**Methylcrotonyl-CoA carboxylase subunit 1 (MCCC1) in Macaca fascicularis**

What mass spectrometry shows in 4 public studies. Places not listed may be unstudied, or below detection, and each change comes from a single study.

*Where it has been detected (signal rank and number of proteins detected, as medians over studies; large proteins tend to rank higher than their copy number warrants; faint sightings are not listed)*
  liver	#990 of 4300 (1 study)
  spinal cord	#1300 of 5200 (1 study)
  cerebral cortex	#1300 of 5300 (1 study)
  sperm	#740 of 1500 (1 study)

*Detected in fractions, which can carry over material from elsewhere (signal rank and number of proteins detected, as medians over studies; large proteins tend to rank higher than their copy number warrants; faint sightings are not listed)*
  cerebral cortex, synaptosomes	#1200 of 7900 (1 study)